At3g09250 (Nuclear transport factor 2 (NTF2) family protein), Arabidopsis thaliana

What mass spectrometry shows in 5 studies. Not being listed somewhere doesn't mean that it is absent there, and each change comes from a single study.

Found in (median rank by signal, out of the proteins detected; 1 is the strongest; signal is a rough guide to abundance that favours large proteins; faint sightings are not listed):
• leaf [#1900 of 2800 (1 study)]
• whole plant [#4300 of 7700 (2 studies, 2600 to 6000)]
• seed [#4600 of 7800 (1 study)]

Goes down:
• snap33-1 mutant vs wild type [12-day-old Arabidopsis thaliana seedlings]: 2.2-fold (n=3)
• carbon starvation vs control with carbon [Arabidopsis thaliana Col-0 plants]: 2-fold (n=4)
• nitrogen starvation vs control with nitrogen [Arabidopsis thaliana Col-0 plants]: 4-fold (n=4)
• carbon starvation vs control with carbon, in atg5 knockout [Arabidopsis thaliana plants]: 4.5-fold (n=4)
• nitrogen starvation vs control with nitrogen, in atg5 knockout [Arabidopsis thaliana plants]: 3.2-fold (n=4); this study has 4 more such comparisons